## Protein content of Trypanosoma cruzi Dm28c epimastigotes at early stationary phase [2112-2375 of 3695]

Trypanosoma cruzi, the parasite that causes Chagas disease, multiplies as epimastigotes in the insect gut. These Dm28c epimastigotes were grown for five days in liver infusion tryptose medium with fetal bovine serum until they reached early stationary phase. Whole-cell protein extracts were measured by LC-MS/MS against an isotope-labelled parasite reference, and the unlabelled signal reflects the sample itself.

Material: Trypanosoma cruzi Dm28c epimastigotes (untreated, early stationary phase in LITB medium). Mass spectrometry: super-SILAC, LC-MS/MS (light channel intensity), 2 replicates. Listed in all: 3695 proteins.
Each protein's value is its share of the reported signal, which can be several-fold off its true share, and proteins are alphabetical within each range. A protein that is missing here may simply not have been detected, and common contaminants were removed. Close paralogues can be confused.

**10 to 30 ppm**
{"gene_name": "TCDM_00066", "protein_name": "Elongation factor 1-alpha (Ef-1-alpha)"}
{"gene_name": "TCDM_00166", "protein_name": "Replication factor C"}
{"gene_name": "TCDM_00232", "protein_name": "Syntaxin"}
{"gene_name": "TCDM_00282", "protein_name": "Uncharacterized protein"}
{"gene_name": "TCDM_00292", "protein_name": "Uncharacterized protein"}
{"gene_name": "TCDM_00294", "protein_name": "Peptidyl-prolyl cis-trans isomerase NIMA-interacting 4"}
{"gene_name": "TCDM_00438", "protein_name": "Uncharacterized protein"}
{"gene_name": "TCDM_00500", "protein_name": "t-SNARE coiled-coil homology domain-containing protein"}
{"gene_name": "TCDM_00571", "protein_name": "Extracellular receptor"}
{"gene_name": "TCDM_00621", "protein_name": "Ribosome biogenesis protein BOP1 homolog"}
{"gene_name": "TCDM_00670", "protein_name": "Uncharacterized protein"}
{"gene_name": "TCDM_00691", "protein_name": "PUB domain-containing protein"}
{"gene_name": "TCDM_00731", "protein_name": "TRUD domain-containing protein"}
{"gene_name": "TCDM_00763", "protein_name": "Mitochondrial DNA-directed RNA polymerase"}
{"gene_name": "TCDM_00798", "protein_name": "Mitochondrial DNA polymerase I protein A"}
{"gene_name": "TCDM_00817", "protein_name": "Uncharacterized protein"}
{"gene_name": "TCDM_00844", "protein_name": "URB1 C-terminal domain-containing protein"}
{"gene_name": "TCDM_00889", "protein_name": "Serine/threonine-protein phosphatase 4 regulatory subunit 4"}
{"gene_name": "TCDM_00922", "protein_name": "DnaJ chaperone protein"}
{"gene_name": "TCDM_01069", "protein_name": "Uncharacterized protein"}
{"gene_name": "TCDM_01085", "protein_name": "33 kDa inner dynein arm light chain"}
{"gene_name": "TCDM_01129", "protein_name": "Flagellar associated protein"}
{"gene_name": "TCDM_01182", "protein_name": "DnaJ chaperone protein"}
{"gene_name": "TCDM_01191", "protein_name": "Serine/threonine protein kinase"}
{"gene_name": "TCDM_01196", "protein_name": "Uncharacterized protein"}
{"gene_name": "TCDM_01247", "protein_name": "Nucleolar protein 10-like N-terminal domain-containing protein"}
{"gene_name": "TCDM_01252", "protein_name": "J domain-containing protein"}
{"gene_name": "TCDM_01313", "protein_name": "ApaG domain-containing protein"}
{"gene_name": "TCDM_01360", "protein_name": "Uncharacterized protein"}
{"gene_name": "TCDM_01428", "protein_name": "Uncharacterized protein"}
{"gene_name": "TCDM_01490", "protein_name": "Transmembrane protein 231"}
{"gene_name": "TCDM_01579", "protein_name": "Uncharacterized protein"}
{"gene_name": "TCDM_01608", "protein_name": "Uncharacterized protein"}
{"gene_name": "TCDM_01620", "protein_name": "RNA editing complex protein MP46"}
{"gene_name": "TCDM_01655", "protein_name": "Uncharacterized protein"}
{"gene_name": "TCDM_01747", "protein_name": "Uncharacterized protein"}
{"gene_name": "TCDM_01786", "protein_name": "Proteasome activator complex subunit 4 C-terminal domain-containing protein"}
{"gene_name": "TCDM_01809", "protein_name": "Choline/carnitine acyltransferase domain-containing protein"}
{"gene_name": "TCDM_01851", "protein_name": "Uncharacterized protein"}
{"gene_name": "TCDM_02073", "protein_name": "Uncharacterized protein"}
{"gene_name": "TCDM_02097", "protein_name": "Serine/threonine protein phosphatase"}
{"gene_name": "TCDM_02104", "protein_name": "Uncharacterized protein"}
{"gene_name": "TCDM_02171", "protein_name": "Uncharacterized protein"}
{"gene_name": "TCDM_02202", "protein_name": "Beta-adaptin 3"}
{"gene_name": "TCDM_02257", "protein_name": "Uncharacterized protein"}
{"gene_name": "TCDM_02268", "protein_name": "Actin-like protein"}
{"gene_name": "TCDM_02277", "protein_name": "Bromo domain-containing protein"}
{"gene_name": "TCDM_02330", "protein_name": "GPI-anchor transamidase subunit 8"}
{"gene_name": "TCDM_02365", "protein_name": "Serine/threonine-protein phosphatase 4 regulatory subunit 1"}
{"gene_name": "TCDM_02401", "protein_name": "ARP2/3 complex subunit"}
{"gene_name": "TCDM_02413", "protein_name": "Uncharacterized protein"}
{"gene_name": "TCDM_02414", "protein_name": "Uncharacterized protein"}
{"gene_name": "TCDM_02418", "protein_name": "PhoD-like phosphatase metallophosphatase domain-containing protein"}
{"gene_name": "TCDM_02429", "protein_name": "RNA-binding protein"}
{"gene_name": "TCDM_02432", "protein_name": "Phosphatidylinositol 3-kinase (Tor2)"}
{"gene_name": "TCDM_02462", "protein_name": "GAF domain-containing protein"}
{"gene_name": "TCDM_02475", "protein_name": "ESAG-like protein"}
{"gene_name": "TCDM_02543", "protein_name": "Uncharacterized protein"}
{"gene_name": "TCDM_02588", "protein_name": "Uncharacterized protein"}
{"gene_name": "TCDM_02685", "protein_name": "Uncharacterized protein"}
{"gene_name": "TCDM_02758", "protein_name": "P450 reductase"}
{"gene_name": "TCDM_02759", "protein_name": "Uncharacterized protein"}
{"gene_name": "TCDM_02764", "protein_name": "Glycosylphosphatidylinositol (GPI) anchor"}
{"gene_name": "TCDM_02840", "protein_name": "ZFP family member"}
{"gene_name": "TCDM_02861", "protein_name": "RNA-editing substrate-binding complex 8 protein HEAT repeats domain-containing protein"}
{"gene_name": "TCDM_02891", "protein_name": "Chaperone DNAJ protein"}
{"gene_name": "TCDM_02938", "protein_name": "Branch point binding protein"}
{"gene_name": "TCDM_02951", "protein_name": "Uncharacterized protein"}
{"gene_name": "TCDM_02989", "protein_name": "RNA-binding protein"}
{"gene_name": "TCDM_02994", "protein_name": "Pentacotripeptide-repeat region of PRORP domain-containing protein"}
{"gene_name": "TCDM_03015", "protein_name": "DNA repair helicase and transcription factor protein"}
{"gene_name": "TCDM_03069", "protein_name": "Uncharacterized protein"}
{"gene_name": "TCDM_03073", "protein_name": "Peroxisomal membrane protein PEX16"}
{"gene_name": "TCDM_03098", "protein_name": "Sulfhydryl oxidase"}
{"gene_name": "TCDM_03123", "protein_name": "Ubiquitin-fold modifier-conjugating enzyme 1"}
{"gene_name": "TCDM_03139", "protein_name": "Actin-related protein 3"}
{"gene_name": "TCDM_03143", "protein_name": "PH domain-containing protein"}
{"gene_name": "TCDM_03152", "protein_name": "phosphomevalonate kinase"}
{"gene_name": "TCDM_03179", "protein_name": "Uncharacterized protein"}
{"gene_name": "TCDM_03231", "protein_name": "Uncharacterized protein"}
{"gene_name": "TCDM_03273", "protein_name": "Uncharacterized protein"}
{"gene_name": "TCDM_03291", "protein_name": "Uncharacterized protein"}
{"gene_name": "TCDM_03293", "protein_name": "Translation initiation factor eif-2b beta subunit"}
{"gene_name": "TCDM_03425", "protein_name": "Cyclophilin"}
{"gene_name": "TCDM_03456", "protein_name": "Ubiquitin thioesterase OTU"}
{"gene_name": "TCDM_03487", "protein_name": "HMG box domain-containing protein"}
{"gene_name": "TCDM_03490", "protein_name": "Uncharacterized protein"}
{"gene_name": "TCDM_03519", "protein_name": "Ubiquitin-like domain-containing protein"}
{"gene_name": "TCDM_03521", "protein_name": "Uncharacterized protein"}
{"gene_name": "TCDM_03547", "protein_name": "Uncharacterized protein"}
{"gene_name": "TCDM_03589", "protein_name": "D-isomer specific 2-hydroxyacid dehydrogenase-protein"}
{"gene_name": "TCDM_03638", "protein_name": "Actin"}
{"gene_name": "TCDM_03696", "protein_name": "Serine palmitoyltransferase"}
{"gene_name": "TCDM_03713", "protein_name": "Trypanosoma Tc-38 (p38) protein domain-containing protein"}
{"gene_name": "TCDM_03748", "protein_name": "Uncharacterized protein"}
{"gene_name": "TCDM_03797", "protein_name": "RING-type domain-containing protein"}
{"gene_name": "TCDM_03838", "protein_name": "WW domain-containing protein"}
{"gene_name": "TCDM_03876", "protein_name": "Dynein regulatory complex protein 10"}
{"gene_name": "TCDM_03941", "protein_name": "Delta-1-pyrroline-5-carboxylate dehydrogenase"}
{"gene_name": "TCDM_03945", "protein_name": "J domain-containing protein"}
{"gene_name": "TCDM_03986", "protein_name": "Uncharacterized protein"}
{"gene_name": "TCDM_04115", "protein_name": "Serine/threonine-protein phosphatase"}
{"gene_name": "TCDM_04122", "protein_name": "Phospholipid-transporting ATPase 1-like protein"}
{"gene_name": "TCDM_04295", "protein_name": "Uncharacterized protein"}
{"gene_name": "TCDM_04301", "protein_name": "Uncharacterized protein"}
{"gene_name": "TCDM_04375", "protein_name": "Protein kinase"}
{"gene_name": "TCDM_04402", "protein_name": "Glucose-methanol-choline oxidoreductase N-terminal domain-containing protein"}
{"gene_name": "TCDM_04407", "protein_name": "Ubiquitin-conjugating enzyme protein"}
{"gene_name": "TCDM_04510", "protein_name": "CCAAT-binding factor domain-containing protein"}
{"gene_name": "TCDM_04566", "protein_name": "Uncharacterized protein"}
{"gene_name": "TCDM_04577", "protein_name": "Protein kinase"}
{"gene_name": "TCDM_04635", "protein_name": "Leucine-rich repeat protein (LRRP)"}
{"gene_name": "TCDM_04681", "protein_name": "Guanine nucleotide-binding protein subunit beta-like protein"}
{"gene_name": "TCDM_04703", "protein_name": "Putative dolichyl-P-Man:GDP-Man1GlcNAc2-PP-dolichyl alpha-1,3-mannosyltransferase"}
{"gene_name": "TCDM_04711", "protein_name": "Uncharacterized protein"}
{"gene_name": "TCDM_04761", "protein_name": "Mitochondrial ATP-dependent zinc metallopeptidase"}
{"gene_name": "TCDM_04781", "protein_name": "Cullin-like protein"}
{"gene_name": "TCDM_04797", "protein_name": "Uncharacterized protein"}
{"gene_name": "TCDM_04823", "protein_name": "Serine/threonine protein phosphatase type 5"}
{"gene_name": "TCDM_04835", "protein_name": "Putative monoglyceride lipase"}
{"gene_name": "TCDM_04854", "protein_name": "Dynein heavy chain coiled coil stalk domain-containing protein"}
{"gene_name": "TCDM_04855", "protein_name": "Dynein heavy chain, cytosolic"}
{"gene_name": "TCDM_04888", "protein_name": "Diphthine synthase"}
{"gene_name": "TCDM_04960", "protein_name": "Uncharacterized protein"}
{"gene_name": "TCDM_05025", "protein_name": "Uncharacterized protein"}
{"gene_name": "TCDM_05088", "protein_name": "Uncharacterized protein"}
{"gene_name": "TCDM_05146", "protein_name": "Uncharacterized protein"}
{"gene_name": "TCDM_05158", "protein_name": "Uncharacterized protein"}
{"gene_name": "TCDM_05183", "protein_name": "Metal ion binding protein"}
{"gene_name": "TCDM_05251", "protein_name": "Uncharacterized protein"}
{"gene_name": "TCDM_05326", "protein_name": "RNA-binding protein 4"}
{"gene_name": "TCDM_05333", "protein_name": "Actin-related protein 2"}
{"gene_name": "TCDM_05334", "protein_name": "Uncharacterized protein"}
{"gene_name": "TCDM_05340", "protein_name": "Uncharacterized protein"}
{"gene_name": "TCDM_05348", "protein_name": "Mitochondrial carrier protein"}
{"gene_name": "TCDM_05405", "protein_name": "Cilia- and flagella-associated protein 263"}
{"gene_name": "TCDM_05479", "protein_name": "FtsJ cell division protein"}
{"gene_name": "TCDM_05502", "protein_name": "MSP domain-containing protein"}
{"gene_name": "TCDM_05531", "protein_name": "ABC transporter domain-containing protein"}
{"gene_name": "TCDM_05537", "protein_name": "Uncharacterized protein"}
{"gene_name": "TCDM_05593", "protein_name": "DUF4833 domain-containing protein"}
{"gene_name": "TCDM_05679", "protein_name": "Rhomboid-like protein"}
{"gene_name": "TCDM_05686", "protein_name": "Uncharacterized protein"}
{"gene_name": "TCDM_05727", "protein_name": "Uncharacterized protein"}
{"gene_name": "TCDM_05886", "protein_name": "Uncharacterized protein"}
{"gene_name": "TCDM_05892", "protein_name": "Inosine-guanine nucleoside hydrolase"}
{"gene_name": "TCDM_05930", "protein_name": "Uncharacterized protein"}
{"gene_name": "TCDM_05949", "protein_name": "Dynein regulatory complex protein 1/2 N-terminal domain-containing protein"}
{"gene_name": "TCDM_05960", "protein_name": "Replication factor C"}
{"gene_name": "TCDM_06074", "protein_name": "Ribulose-phosphate 3-epimerase"}
{"gene_name": "TCDM_06158", "protein_name": "Thioredoxin domain-containing protein"}
{"gene_name": "TCDM_06256", "protein_name": "Uncharacterized protein"}
{"gene_name": "TCDM_06290", "protein_name": "Uncharacterized protein"}
{"gene_name": "TCDM_06355", "protein_name": "SET domain-containing protein"}
{"gene_name": "TCDM_06362", "protein_name": "Uncharacterized protein"}
{"gene_name": "TCDM_06445", "protein_name": "Uncharacterized protein"}
{"gene_name": "TCDM_06468", "protein_name": "Uncharacterized protein"}
{"gene_name": "TCDM_06495", "protein_name": "F-box domain-containing protein"}
{"gene_name": "TCDM_06542", "protein_name": "PIF1 helicase-like protein"}
{"gene_name": "TCDM_06548", "protein_name": "Dolichyl-P-Man:GDP-Man5GlcNAc2-PP-dolichyl alpha-1,3-mannosyltransferase"}
{"gene_name": "TCDM_06574", "protein_name": "SAM-dependent MTase RsmB/NOP-type domain-containing protein"}
{"gene_name": "TCDM_06614", "protein_name": "SET domain-containing protein"}
{"gene_name": "TCDM_06679", "protein_name": "RRM domain-containing protein"}
{"gene_name": "TCDM_06750", "protein_name": "Phosphatidylserine synthase"}
{"gene_name": "TCDM_06753", "protein_name": "Poly(A) polymerase"}
{"gene_name": "TCDM_06769", "protein_name": "DNA mismatch repair protein MSH2"}
{"gene_name": "TCDM_06841", "protein_name": "C3H1-type domain-containing protein"}
{"gene_name": "TCDM_06896", "protein_name": "Trans-sialidase"}
{"gene_name": "TCDM_06899", "protein_name": "PNPLA domain-containing protein"}
{"gene_name": "TCDM_06930", "protein_name": "EF hand"}
{"gene_name": "TCDM_06984", "protein_name": "Peptidase M24 domain-containing protein"}
{"gene_name": "TCDM_07014", "protein_name": "RNA helicase"}
{"gene_name": "TCDM_07034", "protein_name": "Uncharacterized protein"}
{"gene_name": "TCDM_07116", "protein_name": "Uncharacterized protein"}
{"gene_name": "TCDM_07202", "protein_name": "TFIIS N-terminal domain-containing protein"}
{"gene_name": "TCDM_07203", "protein_name": "D-alanyl-glycyl endopeptidase-like protein"}
{"gene_name": "TCDM_07329", "protein_name": "Serine/threonine-protein phosphatase"}
{"gene_name": "TCDM_07337", "protein_name": "Uncharacterized protein"}
{"gene_name": "TCDM_07341", "protein_name": "Uncharacterized protein"}
{"gene_name": "TCDM_07370", "protein_name": "Trichohyalin"}
{"gene_name": "TCDM_07448", "protein_name": "Mitochondrial RNA binding complex 1 subunit"}
{"gene_name": "TCDM_07450", "protein_name": "Uncharacterized protein"}
{"gene_name": "TCDM_07457", "protein_name": "ATP-grasp domain-containing protein"}
{"gene_name": "TCDM_07464", "protein_name": "Uncharacterized protein"}
{"gene_name": "TCDM_07479", "protein_name": "Uncharacterized protein"}
{"gene_name": "TCDM_07562", "protein_name": "J domain-containing protein"}
{"gene_name": "TCDM_07572", "protein_name": "Membrane-bound acid phosphatase 2"}
{"gene_name": "TCDM_07586", "protein_name": "Transmembrane protein"}
{"gene_name": "TCDM_07615", "protein_name": "Nucleoporin"}
{"gene_name": "TCDM_07632", "protein_name": "UBA domain-containing protein"}
{"gene_name": "TCDM_07633", "protein_name": "NADH-cytochrome b5 reductase"}
{"gene_name": "TCDM_07695", "protein_name": "Uncharacterized protein"}
{"gene_name": "TCDM_07733", "protein_name": "Mitochondrial DNA polymerase I protein B"}
{"gene_name": "TCDM_07783", "protein_name": "Zn-finger protein"}
{"gene_name": "TCDM_07799", "protein_name": "Phytanoyl-CoA dioxygenase"}
{"gene_name": "TCDM_07810", "protein_name": "Adenosine monophosphate deaminase"}
{"gene_name": "TCDM_07855", "protein_name": "Putative dynein heavy chain"}
{"gene_name": "TCDM_07866", "protein_name": "Uncharacterized protein"}
{"gene_name": "TCDM_07892", "protein_name": "NADH-dependent fumarate reductase"}
{"gene_name": "TCDM_07918", "protein_name": "HECT domain-containing protein"}
{"gene_name": "TCDM_07960", "protein_name": "NADH dehydrogenase (Ubiquinone) 1 alpha subcomplex 9"}
{"gene_name": "TCDM_07992", "protein_name": "Formin like proteiny 2 (FH2) domain protein"}
{"gene_name": "TCDM_07999", "protein_name": "Phosphatidylglycerophosphate synthase"}
{"gene_name": "TCDM_08053", "protein_name": "Endonuclease/exonuclease/phosphatase domain-containing protein"}
{"gene_name": "TCDM_08102", "protein_name": "Cullin family profile domain-containing protein"}
{"gene_name": "TCDM_08131", "protein_name": "Aminoacylase"}
{"gene_name": "TCDM_08238", "protein_name": "Ubiquitin ligase"}
{"gene_name": "TCDM_08254", "protein_name": "AAA+ ATPase domain-containing protein"}
{"gene_name": "TCDM_08349", "protein_name": "Uncharacterized protein"}
{"gene_name": "TCDM_08425", "protein_name": "Choline ethanolamine kinase"}
{"gene_name": "TCDM_08475", "protein_name": "Spliceosome-associated protein"}
{"gene_name": "TCDM_08489", "protein_name": "Uncharacterized protein"}
{"gene_name": "TCDM_08546", "protein_name": "Uncharacterized protein"}
{"gene_name": "TCDM_08555", "protein_name": "ERGIC and golgi family 3"}
{"gene_name": "TCDM_08602", "protein_name": "Lysosomal dipeptide transporter MFSD1"}
{"gene_name": "TCDM_08623", "protein_name": "Uncharacterized protein"}
{"gene_name": "TCDM_08672", "protein_name": "NADH-ubiquinone oxidoreductase"}
{"gene_name": "TCDM_08725", "protein_name": "SET domain-containing protein"}
{"gene_name": "TCDM_08760", "protein_name": "Tubulin tyrosine ligase"}
{"gene_name": "TCDM_08777", "protein_name": "Kinesin-like protein"}
{"gene_name": "TCDM_08876", "protein_name": "Large ribosomal subunit protein uL15/eL18 domain-containing protein"}
{"gene_name": "TCDM_08913", "protein_name": "U2A'/phosphoprotein 32 family A C-terminal domain-containing protein"}
{"gene_name": "TCDM_08964", "protein_name": "Uncharacterized protein"}
{"gene_name": "TCDM_08965", "protein_name": "Uncharacterized protein"}
{"gene_name": "TCDM_09000", "protein_name": "Divalent cation transporter"}
{"gene_name": "TCDM_09037", "protein_name": "Aspartyl-tRNA synthetase"}
{"gene_name": "TCDM_09119", "protein_name": "GDP-L-fucose synthetase"}
{"gene_name": "TCDM_09133", "protein_name": "Miltefosine transporter beta subunit"}
{"gene_name": "TCDM_09145", "protein_name": "Uncharacterized protein"}
{"gene_name": "TCDM_09153", "protein_name": "Small GTP-binding protein RAB6"}
{"gene_name": "TCDM_09236", "protein_name": "ATP-dependent RNA helicase"}
{"gene_name": "TCDM_09282", "protein_name": "Uncharacterized protein"}
{"gene_name": "TCDM_09497", "protein_name": "Hd phosphohydrolase family protein"}
{"gene_name": "TCDM_09652", "protein_name": "AB hydrolase-1 domain-containing protein"}
{"gene_name": "TCDM_09726", "protein_name": "Mu-adaptin 4"}
{"gene_name": "TCDM_09785", "protein_name": "Large ribosomal subunit protein mL46 N-terminal domain-containing protein"}
{"gene_name": "TCDM_09808", "protein_name": "AB hydrolase-1 domain-containing protein"}
{"gene_name": "TCDM_10053", "protein_name": "Protein kinase"}
{"gene_name": "TCDM_10115", "protein_name": "Uncharacterized protein"}
{"gene_name": "TCDM_10119", "protein_name": "Cullin 2"}
{"gene_name": "TCDM_10129", "protein_name": "Uncharacterized protein"}
{"gene_name": "TCDM_10294", "protein_name": "Transcription elongation factor SPT6"}
{"gene_name": "TCDM_10427", "protein_name": "Uncharacterized protein"}
{"gene_name": "TCDM_10536", "protein_name": "Metal-ion transporter"}
{"gene_name": "TCDM_11061", "protein_name": "Small G-protein"}
{"gene_name": "TCDM_12676", "protein_name": "Ribosomal P protein AGP2beta-1"}
{"gene_name": "TCDM_12900", "protein_name": "Dispersed protein family protein 1 (DGF-1)"}
{"gene_name": "TCDM_13871", "protein_name": "Ubiquitin activating E1 enzyme"}
{"gene_name": "TCDM_13922", "protein_name": "Uncharacterized protein"}
{"gene_name": "TCDM_13946", "protein_name": "60S ribosomal protein L24"}
{"gene_name": "TCDM_13974", "protein_name": "RNA-binding protein"}
{"gene_name": "TCDM_14007", "protein_name": "DUF6787 domain-containing protein"}
{"gene_name": "TCDM_14031", "protein_name": "Uncharacterized protein"}
{"gene_name": "TCDM_14072", "protein_name": "Uncharacterized protein"}
{"gene_name": "TCDM_14146", "protein_name": "Derlin"}
{"gene_name": "TCDM_14247", "protein_name": "Ankyrin repeat protein"}
{"gene_name": "TCDM_14249", "protein_name": "Cytoplasmic translation machinery associated protein"}
{"gene_name": "TCDM_14271", "protein_name": "Dynein light chain"}
{"gene_name": "TCDM_14310", "protein_name": "Uncharacterized protein"}
{"gene_name": "TCDM_14331", "protein_name": "Uncharacterized protein"}
{"gene_name": "TCDM_14374", "protein_name": "NADH dehydrogenase subunit NI8M"}
{"gene_name": "TCDM_14424", "protein_name": "Uncharacterized protein"}
{"gene_name": "TCDM_14454", "protein_name": "Dynein light chain"}
{"gene_name": "TCDM_14502", "protein_name": "Uncharacterized protein"}